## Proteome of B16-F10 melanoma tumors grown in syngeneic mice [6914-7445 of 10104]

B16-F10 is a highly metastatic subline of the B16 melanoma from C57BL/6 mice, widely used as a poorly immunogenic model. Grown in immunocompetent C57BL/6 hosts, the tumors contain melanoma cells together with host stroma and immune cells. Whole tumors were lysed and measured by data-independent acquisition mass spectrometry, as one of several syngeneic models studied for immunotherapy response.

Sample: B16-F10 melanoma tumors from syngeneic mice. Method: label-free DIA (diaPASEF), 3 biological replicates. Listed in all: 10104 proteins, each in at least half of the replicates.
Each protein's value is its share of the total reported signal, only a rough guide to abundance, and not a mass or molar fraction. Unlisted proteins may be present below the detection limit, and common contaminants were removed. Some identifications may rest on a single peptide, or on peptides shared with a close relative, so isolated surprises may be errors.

| Rank | Gene name | Share (ppm) | Detected in |
| --- | --- | --- | --- |
| 6914 | Pkmyt1 | 5.5 | 3/3 |
| 6915 | Tanc2 | 5.5 | 3/3 |
| 6916 | P01756 | 5.5 | 3/3 |
| 6917 | Rad17 | 5.5 | 3/3 |
| 6918 | Adcy7 | 5.5 | 3/3 |
| 6919 | Rusc2 | 5.5 | 3/3 |
| 6920 | Hsd11b1 | 5.5 | 3/3 |
| 6921 | Arnt | 5.5 | 3/3 |
| 6922 | Angptl6 | 5.5 | 3/3 |
| 6923 | Kif7 | 5.5 | 3/3 |
| 6924 | Aff3 | 5.5 | 2/3 |
| 6925 | Ubxn2b | 5.5 | 3/3 |
| 6926 | Myo1f | 5.5 | 3/3 |
| 6927 | Esrp2 | 5.5 | 2/3 |
| 6928 | Npl | 5.5 | 3/3 |
| 6929 | Usp53 | 5.5 | 3/3 |
| 6930 | Bag4 | 5.5 | 3/3 |
| 6931 | Gabpb2 | 5.5 | 3/3 |
| 6932 | Pbx2 | 5.5 | 3/3 |
| 6933 | Ica1 | 5.5 | 3/3 |
| 6934 | Nus1 | 5.5 | 3/3 |
| 6935 | Esco2 | 5.5 | 3/3 |
| 6936 | Ints6l | 5.5 | 3/3 |
| 6937 | Maff | 5.5 | 3/3 |
| 6938 | Nrbf2 | 5.5 | 3/3 |
| 6939 | Cep41 | 5.5 | 3/3 |
| 6940 | Ino80c | 5.4 | 3/3 |
| 6941 | Ttc7a | 5.4 | 3/3 |
| 6942 | Fnip1 | 5.4 | 3/3 |
| 6943 | Gbp3 | 5.4 | 3/3 |
| 6944 | Cgas | 5.4 | 3/3 |
| 6945 | Mtfr2 | 5.4 | 3/3 |
| 6946 | Zgpat | 5.4 | 3/3 |
| 6947 | Ripor1 | 5.4 | 3/3 |
| 6948 | Cdk8 | 5.4 | 3/3 |
| 6949 | Aven | 5.4 | 3/3 |
| 6950 | Grk6 | 5.4 | 3/3 |
| 6951 | Eloa | 5.4 | 3/3 |
| 6952 | Myct1 | 5.4 | 3/3 |
| 6953 | Rhbdd3 | 5.4 | 3/3 |
| 6954 | Repin1 | 5.4 | 3/3 |
| 6955 | Nsd3 | 5.4 | 3/3 |
| 6956 | Gpatch4 | 5.4 | 3/3 |
| 6957 | Serac1 | 5.4 | 3/3 |
| 6958 | Slc25a32 | 5.4 | 3/3 |
| 6959 | Them4 | 5.4 | 3/3 |
| 6960 | Gmcl1 | 5.4 | 3/3 |
| 6961 | Npr2 | 5.4 | 3/3 |
| 6962 | Snrnp25 | 5.4 | 3/3 |
| 6963 | Gnaz | 5.4 | 3/3 |
| 6964 | Stk11 | 5.4 | 3/3 |
| 6965 | Eno2 | 5.4 | 3/3 |
| 6966 | Six4 | 5.4 | 3/3 |
| 6967 | Zfyve16 | 5.4 | 3/3 |
| 6968 | Fbxo2 | 5.4 | 3/3 |
| 6969 | Srxn1 | 5.4 | 3/3 |
| 6970 | Rel | 5.4 | 3/3 |
| 6971 | Stxbp4 | 5.4 | 3/3 |
| 6972 | Inpp1 | 5.4 | 3/3 |
| 6973 | Ung | 5.4 | 3/3 |
| 6974 | Hdac10 | 5.4 | 3/3 |
| 6975 | Chd7 | 5.4 | 3/3 |
| 6976 | Ggps1 | 5.4 | 3/3 |
| 6977 | Bex6 | 5.4 | 2/3 |
| 6978 | Dxo | 5.4 | 3/3 |
| 6979 | Stx11 | 5.3 | 3/3 |
| 6980 | Dusp4 | 5.3 | 3/3 |
| 6981 | Kdm2b | 5.3 | 3/3 |
| 6982 | Enpp1 | 5.3 | 3/3 |
| 6983 | Chsy1 | 5.3 | 3/3 |
| 6984 | Dixdc1 | 5.3 | 3/3 |
| 6985 | Ngrn | 5.3 | 3/3 |
| 6986 | Tle3 | 5.3 | 3/3 |
| 6987 | Mnt | 5.3 | 3/3 |
| 6988 | Jund | 5.3 | 3/3 |
| 6989 | Tmem154 | 5.3 | 2/3 |
| 6990 | Miga1 | 5.3 | 3/3 |
| 6991 | Atg4c | 5.3 | 3/3 |
| 6992 | Cramp1 | 5.3 | 3/3 |
| 6993 | Dnajc17 | 5.3 | 3/3 |
| 6994 | Asrgl1 | 5.3 | 3/3 |
| 6995 | Aagab | 5.3 | 3/3 |
| 6996 | Rxrb | 5.3 | 3/3 |
| 6997 | Lcn2 | 5.3 | 3/3 |
| 6998 | Pygl | 5.3 | 3/3 |
| 6999 | Ogfod1 | 5.3 | 3/3 |
| 7000 | Gbp6 | 5.3 | 3/3 |
| 7001 | Hycc1 | 5.3 | 3/3 |
| 7002 | Clock | 5.3 | 3/3 |
| 7003 | Zcchc7 | 5.3 | 3/3 |
| 7004 | Cyld | 5.3 | 3/3 |
| 7005 | Cetn1 | 5.3 | 3/3 |
| 7006 | Uimc1 | 5.3 | 3/3 |
| 7007 | Fn3krp | 5.3 | 3/3 |
| 7008 | Tmem175 | 5.3 | 3/3 |
| 7009 | Usp38 | 5.3 | 3/3 |
| 7010 | Gpsm2 | 5.3 | 3/3 |
| 7011 | Knl1 | 5.3 | 3/3 |
| 7012 | Aurka | 5.3 | 3/3 |
| 7013 | Arhgap27 | 5.3 | 3/3 |
| 7014 | Klhl25 | 5.3 | 3/3 |
| 7015 | Ube3b | 5.3 | 3/3 |
| 7016 | Fras1 | 5.3 | 3/3 |
| 7017 | Tbc1d2 | 5.3 | 3/3 |
| 7018 | Txnip | 5.2 | 3/3 |
| 7019 | Dhrs3 | 5.2 | 3/3 |
| 7020 | Sema4b | 5.2 | 3/3 |
| 7021 | Eif4enif1 | 5.2 | 3/3 |
| 7022 | Nat8f7/Nat8f3 | 5.2 | 3/3 |
| 7023 | Bltp1 | 5.2 | 3/3 |
| 7024 | Kat14 | 5.2 | 3/3 |
| 7025 | Icmt | 5.2 | 3/3 |
| 7026 | Dph6 | 5.2 | 3/3 |
| 7027 | Tdg | 5.2 | 3/3 |
| 7028 | Fhl1 | 5.2 | 3/3 |
| 7029 | Ano1 | 5.2 | 3/3 |
| 7030 | Pgap3 | 5.2 | 3/3 |
| 7031 | Znf106 | 5.2 | 3/3 |
| 7032 | Tmem231 | 5.2 | 3/3 |
| 7033 | Cstf2t | 5.2 | 3/3 |
| 7034 | Nin | 5.2 | 3/3 |
| 7035 | Pfkfb2 | 5.2 | 3/3 |
| 7036 | Fgf1 | 5.2 | 3/3 |
| 7037 | Sufu | 5.2 | 3/3 |
| 7038 | Ppm1f | 5.2 | 3/3 |
| 7039 | Smap1 | 5.2 | 3/3 |
| 7040 | Lyrm9 | 5.2 | 3/3 |
| 7041 | Nod2 | 5.2 | 3/3 |
| 7042 | Tead1 | 5.2 | 3/3 |
| 7043 | Slc40a1 | 5.2 | 3/3 |
| 7044 | Rreb1 | 5.2 | 3/3 |
| 7045 | Strada | 5.2 | 3/3 |
| 7046 | Klf13 | 5.2 | 3/3 |
| 7047 | Mbnl3 | 5.2 | 3/3 |
| 7048 | Tdp2 | 5.2 | 3/3 |
| 7049 | P01660 | 5.2 | 3/3 |
| 7050 | Tsr2 | 5.2 | 3/3 |
| 7051 | Cbx6 | 5.2 | 3/3 |
| 7052 | Gab2 | 5.2 | 3/3 |
| 7053 | Hk3 | 5.2 | 3/3 |
| 7054 | Q9DAY5 | 5.2 | 3/3 |
| 7055 | Tubgcp4 | 5.2 | 3/3 |
| 7056 | Fstl1 | 5.2 | 3/3 |
| 7057 | R3hdm4 | 5.1 | 3/3 |
| 7058 | Rttn | 5.1 | 3/3 |
| 7059 | Mettl14 | 5.1 | 3/3 |
| 7060 | Rufy4 | 5.1 | 3/3 |
| 7061 | Aida | 5.1 | 3/3 |
| 7062 | Vsnl1/Hpcal4 | 5.1 | 3/3 |
| 7063 | Nat14 | 5.1 | 3/3 |
| 7064 | Kansl3 | 5.1 | 3/3 |
| 7065 | Crtc1 | 5.1 | 3/3 |
| 7066 | Zhx2 | 5.1 | 3/3 |
| 7067 | Tmem184c | 5.1 | 3/3 |
| 7068 | Nr2c2 | 5.1 | 3/3 |
| 7069 | Bbs9 | 5.1 | 3/3 |
| 7070 | Kctd20 | 5.1 | 3/3 |
| 7071 | Ephb2 | 5.1 | 3/3 |
| 7072 | Med11 | 5.1 | 3/3 |
| 7073 | Klhdc2 | 5.1 | 3/3 |
| 7074 | Rpia | 5.1 | 3/3 |
| 7075 | Krit1 | 5.1 | 3/3 |
| 7076 | Hif1an | 5.1 | 3/3 |
| 7077 | Fbxo38 | 5.1 | 3/3 |
| 7078 | Arl11 | 5.1 | 3/3 |
| 7079 | Nsun6 | 5.1 | 3/3 |
| 7080 | Tubgcp5 | 5.1 | 3/3 |
| 7081 | Scnm1 | 5.1 | 3/3 |
| 7082 | Ptgfrn | 5.1 | 3/3 |
| 7083 | Arhgef4 | 5.1 | 2/3 |
| 7084 | Wdr37 | 5.1 | 3/3 |
| 7085 | Polr2m | 5.1 | 3/3 |
| 7086 | Zbp1 | 5.1 | 3/3 |
| 7087 | Gpcpd1 | 5.1 | 3/3 |
| 7088 | Hmces | 5.1 | 3/3 |
| 7089 | Msl2 | 5.1 | 3/3 |
| 7090 | Blzf1 | 5.1 | 3/3 |
| 7091 | Cryzl2 | 5.1 | 3/3 |
| 7092 | Herpud2 | 5.1 | 3/3 |
| 7093 | Cic | 5.1 | 3/3 |
| 7094 | Lrp10 | 5.1 | 3/3 |
| 7095 | Spred2 | 5.1 | 3/3 |
| 7096 | Orc6 | 5.1 | 3/3 |
| 7097 | Ttc12 | 5.1 | 3/3 |
| 7098 | Fastkd1 | 5 | 3/3 |
| 7099 | Pde7a | 5 | 3/3 |
| 7100 | Rab20 | 5 | 3/3 |
| 7101 | Fbxo4 | 5 | 3/3 |
| 7102 | Fam83e | 5 | 3/3 |
| 7103 | Arl6ip4 | 5 | 3/3 |
| 7104 | Dolk | 5 | 3/3 |
| 7105 | Dtd2 | 5 | 3/3 |
| 7106 | Cdkn1a | 5 | 3/3 |
| 7107 | Cyp1b1 | 5 | 3/3 |
| 7108 | Trnau1ap | 5 | 3/3 |
| 7109 | Thg1l | 5 | 3/3 |
| 7110 | Syngr3 | 5 | 3/3 |
| 7111 | Dennd6a | 5 | 3/3 |
| 7112 | Map3k15 | 5 | 3/3 |
| 7113 | P01644 | 5 | 3/3 |
| 7114 | Stard8 | 5 | 2/3 |
| 7115 | Foxj3 | 5 | 3/3 |
| 7116 | Pam | 5 | 3/3 |
| 7117 | Phf20l1 | 5 | 3/3 |
| 7118 | Dffa | 5 | 3/3 |
| 7119 | Wdr73 | 5 | 3/3 |
| 7120 | Dnajc21 | 5 | 3/3 |
| 7121 | Rbm12b1 | 5 | 3/3 |
| 7122 | Dsp | 5 | 3/3 |
| 7123 | Setd6 | 5 | 3/3 |
| 7124 | Ferry3 | 5 | 3/3 |
| 7125 | Wdfy3 | 5 | 3/3 |
| 7126 | Asf1b | 5 | 3/3 |
| 7127 | Pde4dip | 5 | 3/3 |
| 7128 | Cdpf1 | 5 | 3/3 |
| 7129 | Aqp4 | 5 | 3/3 |
| 7130 | Ugt8 | 5 | 3/3 |
| 7131 | Elapor2 | 5 | 3/3 |
| 7132 | Akirin2 | 5 | 3/3 |
| 7133 | Bbx | 5 | 3/3 |
| 7134 | Ccnc | 5 | 3/3 |
| 7135 | Q8R3Y5 | 5 | 3/3 |
| 7136 | Inhbb | 5 | 3/3 |
| 7137 | Cpne4 | 5 | 3/3 |
| 7138 | Syne3 | 5 | 3/3 |
| 7139 | Lilrb4a | 5 | 3/3 |
| 7140 | Cmbl | 5 | 3/3 |
| 7141 | Ddx59 | 5 | 3/3 |
| 7142 | Plxna2 | 5 | 3/3 |
| 7143 | Polr3h | 5 | 3/3 |
| 7144 | Ap4b1 | 5 | 3/3 |
| 7145 | Mtmr4 | 5 | 3/3 |
| 7146 | Ranbp6 | 5 | 3/3 |
| 7147 | Ankrd54 | 5 | 3/3 |
| 7148 | Dgcr2 | 5 | 3/3 |
| 7149 | Satb2 | 5 | 3/3 |
| 7150 | Zfp36l2 | 4.9 | 3/3 |
| 7151 | Kansl2 | 4.9 | 3/3 |
| 7152 | Saa4 | 4.9 | 3/3 |
| 7153 | Tp53 | 4.9 | 3/3 |
| 7154 | Yap1 | 4.9 | 3/3 |
| 7155 | Ntan1 | 4.9 | 3/3 |
| 7156 | Kif1b | 4.9 | 3/3 |
| 7157 | Urm1 | 4.9 | 3/3 |
| 7158 | Q91WE4 | 4.9 | 3/3 |
| 7159 | Capn7 | 4.9 | 3/3 |
| 7160 | Lmcd1 | 4.9 | 2/3 |
| 7161 | P04945 | 4.9 | 3/3 |
| 7162 | Ecd | 4.9 | 3/3 |
| 7163 | Mettl5 | 4.9 | 3/3 |
| 7164 | Prkrip1 | 4.9 | 3/3 |
| 7165 | Bloc1s2 | 4.9 | 3/3 |
| 7166 | Znf787 | 4.9 | 3/3 |
| 7167 | Ear2 | 4.9 | 3/3 |
| 7168 | Rc3h1 | 4.9 | 3/3 |
| 7169 | Cdc42ep1 | 4.9 | 3/3 |
| 7170 | Ahi1 | 4.9 | 3/3 |
| 7171 | Crip1 | 4.9 | 3/3 |
| 7172 | Apobec3 | 4.9 | 3/3 |
| 7173 | P01787 | 4.9 | 3/3 |
| 7174 | Dipk1a | 4.9 | 3/3 |
| 7175 | Trim65 | 4.9 | 3/3 |
| 7176 | Dcp1b | 4.9 | 3/3 |
| 7177 | Aox1 | 4.9 | 3/3 |
| 7178 | Apba3 | 4.9 | 3/3 |
| 7179 | Fcgr4 | 4.9 | 3/3 |
| 7180 | Cdk10 | 4.9 | 3/3 |
| 7181 | Nmes1 | 4.9 | 3/3 |
| 7182 | Tbx2 | 4.9 | 3/3 |
| 7183 | Mpg | 4.9 | 3/3 |
| 7184 | Tbc1d20 | 4.9 | 3/3 |
| 7185 | Ing5 | 4.9 | 3/3 |
| 7186 | Rgs3 | 4.9 | 3/3 |
| 7187 | Pank2 | 4.9 | 3/3 |
| 7188 | Insig2 | 4.9 | 3/3 |
| 7189 | Immp1l | 4.9 | 3/3 |
| 7190 | Med9 | 4.8 | 3/3 |
| 7191 | Ankrd13c | 4.8 | 3/3 |
| 7192 | Plaat3 | 4.8 | 3/3 |
| 7193 | Fam118b | 4.8 | 3/3 |
| 7194 | Cnot4 | 4.8 | 3/3 |
| 7195 | Cldn4 | 4.8 | 2/3 |
| 7196 | Llph | 4.8 | 3/3 |
| 7197 | Paip2b | 4.8 | 3/3 |
| 7198 | Igfbp3 | 4.8 | 3/3 |
| 7199 | Fam241a | 4.8 | 3/3 |
| 7200 | Fmn1 | 4.8 | 3/3 |
| 7201 | Inpp5d | 4.8 | 3/3 |
| 7202 | Q80X32 | 4.8 | 3/3 |
| 7203 | Otulinl | 4.8 | 3/3 |
| 7204 | Plekha1 | 4.8 | 3/3 |
| 7205 | Chil3 | 4.8 | 3/3 |
| 7206 | L3mbtl3 | 4.8 | 3/3 |
| 7207 | Ttc38 | 4.8 | 3/3 |
| 7208 | Snrnp27 | 4.8 | 3/3 |
| 7209 | Q9D9H8 | 4.8 | 3/3 |
| 7210 | Tmem39b | 4.8 | 3/3 |
| 7211 | Obi1 | 4.8 | 3/3 |
| 7212 | Tnfaip8 | 4.8 | 3/3 |
| 7213 | Tctn1 | 4.8 | 3/3 |
| 7214 | Pwwp3a | 4.8 | 3/3 |
| 7215 | Wdr13 | 4.8 | 3/3 |
| 7216 | Nr2f2 | 4.8 | 3/3 |
| 7217 | Kif18a | 4.8 | 3/3 |
| 7218 | Galnt10 | 4.8 | 3/3 |
| 7219 | Shfl | 4.8 | 3/3 |
| 7220 | Igfals | 4.8 | 3/3 |
| 7221 | Arhgef17 | 4.8 | 3/3 |
| 7222 | Rcor3 | 4.8 | 3/3 |
| 7223 | Maz | 4.8 | 3/3 |
| 7224 | Adat2 | 4.8 | 3/3 |
| 7225 | Phactr4 | 4.7 | 3/3 |
| 7226 | Cntnap2 | 4.7 | 3/3 |
| 7227 | Q99KU6 | 4.7 | 3/3 |
| 7228 | Ccnq | 4.7 | 3/3 |
| 7229 | Eif5a2 | 4.7 | 3/3 |
| 7230 | P18525 | 4.7 | 3/3 |
| 7231 | Srfbp1 | 4.7 | 3/3 |
| 7232 | Fra10ac1 | 4.7 | 3/3 |
| 7233 | Crp | 4.7 | 3/3 |
| 7234 | Cyp7b1 | 4.7 | 3/3 |
| 7235 | Hemk1 | 4.7 | 3/3 |
| 7236 | Arid4b | 4.7 | 3/3 |
| 7237 | Ece1 | 4.7 | 3/3 |
| 7238 | Cep43 | 4.7 | 3/3 |
| 7239 | Eml3 | 4.7 | 3/3 |
| 7240 | Ccnd2 | 4.7 | 3/3 |
| 7241 | Kremen1 | 4.7 | 3/3 |
| 7242 | Osmr | 4.7 | 3/3 |
| 7243 | Col16a1 | 4.7 | 3/3 |
| 7244 | Noct | 4.7 | 3/3 |
| 7245 | Ndfip2 | 4.7 | 3/3 |
| 7246 | Znf740 | 4.7 | 3/3 |
| 7247 | Rad51c | 4.7 | 3/3 |
| 7248 | Tnk2 | 4.7 | 3/3 |
| 7249 | Adgrl3 | 4.7 | 2/3 |
| 7250 | Nsl1 | 4.7 | 3/3 |
| 7251 | Otud7b | 4.7 | 3/3 |
| 7252 | Map1lc3a | 4.7 | 3/3 |
| 7253 | Cep89 | 4.7 | 3/3 |
| 7254 | Vldlr | 4.7 | 3/3 |
| 7255 | Znf768 | 4.7 | 3/3 |
| 7256 | Plcb1 | 4.7 | 3/3 |
| 7257 | Med8 | 4.7 | 3/3 |
| 7258 | Mmp12 | 4.7 | 3/3 |
| 7259 | Sestd1 | 4.7 | 3/3 |
| 7260 | Sorbs2 | 4.7 | 3/3 |
| 7261 | Nanp | 4.7 | 3/3 |
| 7262 | Mast3 | 4.7 | 3/3 |
| 7263 | Wwtr1 | 4.7 | 3/3 |
| 7264 | Cutc | 4.7 | 3/3 |
| 7265 | Banp | 4.7 | 3/3 |
| 7266 | Ddhd1 | 4.7 | 3/3 |
| 7267 | L3hypdh | 4.7 | 3/3 |
| 7268 | Rabepk | 4.7 | 3/3 |
| 7269 | Lbp | 4.7 | 3/3 |
| 7270 | Shprh | 4.7 | 3/3 |
| 7271 | Fbxl8 | 4.7 | 3/3 |
| 7272 | Pan2 | 4.7 | 3/3 |
| 7273 | Naprt | 4.6 | 3/3 |
| 7274 | Fam168a | 4.6 | 3/3 |
| 7275 | Apob | 4.6 | 3/3 |
| 7276 | Vnn1 | 4.6 | 3/3 |
| 7277 | Atp1b1 | 4.6 | 3/3 |
| 7278 | Mindy4 | 4.6 | 3/3 |
| 7279 | Tmco3 | 4.6 | 3/3 |
| 7280 | Kptn | 4.6 | 3/3 |
| 7281 | Tgfbrap1 | 4.6 | 3/3 |
| 7282 | Slc4a8 | 4.6 | 3/3 |
| 7283 | Pstpip1 | 4.6 | 3/3 |
| 7284 | Sphk1 | 4.6 | 3/3 |
| 7285 | Ttc33 | 4.6 | 3/3 |
| 7286 | Ltbp4 | 4.6 | 3/3 |
| 7287 | Med6 | 4.6 | 3/3 |
| 7288 | Tnfrsf10b | 4.6 | 3/3 |
| 7289 | Thap11 | 4.6 | 3/3 |
| 7290 | Slc25a26 | 4.6 | 3/3 |
| 7291 | Gramd1b | 4.6 | 3/3 |
| 7292 | Arhgef37 | 4.6 | 3/3 |
| 7293 | Kmt2a | 4.6 | 3/3 |
| 7294 | Rarg | 4.6 | 3/3 |
| 7295 | Loxl2 | 4.6 | 3/3 |
| 7296 | Ing1 | 4.6 | 3/3 |
| 7297 | Cxadr | 4.6 | 3/3 |
| 7298 | Xpr1 | 4.6 | 3/3 |
| 7299 | Prom1 | 4.6 | 3/3 |
| 7300 | Cinp | 4.6 | 3/3 |
| 7301 | Il3ra | 4.6 | 3/3 |
| 7302 | Zfp91 | 4.6 | 3/3 |
| 7303 | Gemin6 | 4.6 | 3/3 |
| 7304 | Tmed8 | 4.6 | 3/3 |
| 7305 | Rnf34 | 4.6 | 3/3 |
| 7306 | Irak4 | 4.6 | 3/3 |
| 7307 | Adamtsl4 | 4.6 | 3/3 |
| 7308 | Smap | 4.6 | 3/3 |
| 7309 | Aptx | 4.6 | 3/3 |
| 7310 | Arl14ep | 4.6 | 3/3 |
| 7311 | Fem1aa | 4.6 | 3/3 |
| 7312 | Fgr | 4.6 | 3/3 |
| 7313 | Pla2g6 | 4.6 | 3/3 |
| 7314 | Vcan | 4.6 | 3/3 |
| 7315 | Ift27 | 4.6 | 3/3 |
| 7316 | Alkbh7 | 4.6 | 3/3 |
| 7317 | Fbxl15 | 4.6 | 3/3 |
| 7318 | Ndc80 | 4.6 | 3/3 |
| 7319 | Mug2 | 4.5 | 3/3 |
| 7320 | Sgcb | 4.5 | 3/3 |
| 7321 | Hoga1 | 4.5 | 3/3 |
| 7322 | Mrfap1 | 4.5 | 3/3 |
| 7323 | Tmem62 | 4.5 | 3/3 |
| 7324 | Mmadhc | 4.5 | 3/3 |
| 7325 | Phka1 | 4.5 | 3/3 |
| 7326 | Tnrc6b | 4.5 | 3/3 |
| 7327 | Mrpl33 | 4.5 | 3/3 |
| 7328 | Wrn | 4.5 | 3/3 |
| 7329 | Fhl2 | 4.5 | 3/3 |
| 7330 | St6galnac3 | 4.5 | 3/3 |
| 7331 | B4galt4 | 4.5 | 3/3 |
| 7332 | Hmbox1 | 4.5 | 3/3 |
| 7333 | Znf593 | 4.5 | 3/3 |
| 7334 | Ltbp2 | 4.5 | 3/3 |
| 7335 | Mtmr1 | 4.5 | 3/3 |
| 7336 | Fer | 4.5 | 3/3 |
| 7337 | Tlr7 | 4.5 | 3/3 |
| 7338 | Tfpt | 4.5 | 3/3 |
| 7339 | Gabpb1 | 4.5 | 3/3 |
| 7340 | Rchy1 | 4.5 | 3/3 |
| 7341 | Sarg | 4.5 | 3/3 |
| 7342 | Tmem220 | 4.5 | 3/3 |
| 7343 | Filip1 | 4.5 | 3/3 |
| 7344 | Lsm14b | 4.5 | 3/3 |
| 7345 | Ccnl2 | 4.5 | 3/3 |
| 7346 | Col9a1 | 4.5 | 2/3 |
| 7347 | Kyat1 | 4.5 | 3/3 |
| 7348 | Ccnd1 | 4.5 | 3/3 |
| 7349 | Jup | 4.5 | 3/3 |
| 7350 | Tbc1d9 | 4.5 | 2/3 |
| 7351 | Naa38 | 4.5 | 3/3 |
| 7352 | Ppp2r5b | 4.5 | 3/3 |
| 7353 | R3hcc1 | 4.5 | 3/3 |
| 7354 | Agtpbp1 | 4.5 | 3/3 |
| 7355 | Ern1 | 4.5 | 3/3 |
| 7356 | Tbl1xr1 | 4.5 | 3/3 |
| 7357 | Sorcs2 | 4.5 | 3/3 |
| 7358 | Epb41l1 | 4.5 | 3/3 |
| 7359 | Ctif | 4.5 | 3/3 |
| 7360 | Tafazzin | 4.5 | 3/3 |
| 7361 | P01671 | 4.5 | 3/3 |
| 7362 | Ly6c2 | 4.5 | 3/3 |
| 7363 | Znf319 | 4.5 | 3/3 |
| 7364 | Tcf7l2 | 4.5 | 3/3 |
| 7365 | Taf3 | 4.5 | 3/3 |
| 7366 | Manea | 4.5 | 3/3 |
| 7367 | Kdm4b | 4.5 | 3/3 |
| 7368 | Trip4 | 4.5 | 3/3 |
| 7369 | L3mbtl2 | 4.4 | 3/3 |
| 7370 | Mcoln1 | 4.4 | 3/3 |
| 7371 | Atrip | 4.4 | 3/3 |
| 7372 | Nacc2 | 4.4 | 3/3 |
| 7373 | B3galnt1 | 4.4 | 3/3 |
| 7374 | Kcnab1 | 4.4 | 3/3 |
| 7375 | Rnaseh2c | 4.4 | 3/3 |
| 7376 | Gtf2h1 | 4.4 | 3/3 |
| 7377 | Pik3r2 | 4.4 | 3/3 |
| 7378 | Ralgapa2 | 4.4 | 3/3 |
| 7379 | Dpy19l4 | 4.4 | 3/3 |
| 7380 | Med12 | 4.4 | 3/3 |
| 7381 | Lrig2 | 4.4 | 3/3 |
| 7382 | Rad54l | 4.4 | 3/3 |
| 7383 | Wdr54 | 4.4 | 3/3 |
| 7384 | Rnf181 | 4.4 | 3/3 |
| 7385 | Ulk3 | 4.4 | 3/3 |
| 7386 | Dpp4 | 4.4 | 3/3 |
| 7387 | Ccne1 | 4.4 | 3/3 |
| 7388 | Sox5 | 4.4 | 3/3 |
| 7389 | St6galnac4 | 4.4 | 3/3 |
| 7390 | Sav1 | 4.4 | 3/3 |
| 7391 | Cdyl | 4.4 | 3/3 |
| 7392 | Agfg2 | 4.4 | 3/3 |
| 7393 | Irak3 | 4.4 | 3/3 |
| 7394 | Zfand6 | 4.4 | 3/3 |
| 7395 | Mapk8 | 4.4 | 3/3 |
| 7396 | Slc41a1 | 4.4 | 3/3 |
| 7397 | Borcs8 | 4.4 | 3/3 |
| 7398 | Rbms3 | 4.4 | 3/3 |
| 7399 | Pik3cd | 4.4 | 3/3 |
| 7400 | Nfam1 | 4.4 | 2/3 |
| 7401 | Myo1d | 4.4 | 3/3 |
| 7402 | Cdk19 | 4.4 | 3/3 |
| 7403 | Pof1b | 4.4 | 3/3 |
| 7404 | Pdp1 | 4.4 | 3/3 |
| 7405 | Lrrtm2 | 4.4 | 3/3 |
| 7406 | Caap1 | 4.3 | 3/3 |
| 7407 | Pagr1a | 4.3 | 3/3 |
| 7408 | Rnf5 | 4.3 | 3/3 |
| 7409 | Lpl | 4.3 | 3/3 |
| 7410 | Phykpl | 4.3 | 3/3 |
| 7411 | Gpc6 | 4.3 | 3/3 |
| 7412 | Cdc42ep5 | 4.3 | 3/3 |
| 7413 | Tmem219 | 4.3 | 3/3 |
| 7414 | Cep85 | 4.3 | 3/3 |
| 7415 | Ttc14 | 4.3 | 3/3 |
| 7416 | F13b | 4.3 | 3/3 |
| 7417 | Cxcr4 | 4.3 | 3/3 |
| 7418 | E2f4 | 4.3 | 3/3 |
| 7419 | Lcp2 | 4.3 | 3/3 |
| 7420 | Slc25a42 | 4.3 | 3/3 |
| 7421 | Atad5 | 4.3 | 3/3 |
| 7422 | F12 | 4.3 | 3/3 |
| 7423 | Sergef | 4.3 | 3/3 |
| 7424 | Chst10 | 4.3 | 2/3 |
| 7425 | Zc3hav1l | 4.3 | 3/3 |
| 7426 | Lrp6 | 4.3 | 3/3 |
| 7427 | Micall2 | 4.3 | 3/3 |
| 7428 | Trpc4ap | 4.3 | 3/3 |
| 7429 | Atp1b2 | 4.3 | 3/3 |
| 7430 | Septin6 | 4.3 | 3/3 |
| 7431 | Nr4a1 | 4.3 | 3/3 |
| 7432 | Gng11 | 4.3 | 3/3 |
| 7433 | Gorab | 4.3 | 3/3 |
| 7434 | Cdc42se2 | 4.3 | 3/3 |
| 7435 | Ptpre | 4.3 | 3/3 |
| 7436 | Ccdc158 | 4.3 | 3/3 |
| 7437 | Slamf1 | 4.3 | 3/3 |
| 7438 | Prepl | 4.3 | 3/3 |
| 7439 | Ahr | 4.3 | 3/3 |
| 7440 | Paqr7 | 4.3 | 3/3 |
| 7441 | Smpdl3b | 4.3 | 3/3 |
| 7442 | Whr1 | 4.3 | 3/3 |
| 7443 | Dvl3 | 4.3 | 3/3 |
| 7444 | Brip1 | 4.3 | 3/3 |
| 7445 | Bard1 | 4.3 | 3/3 |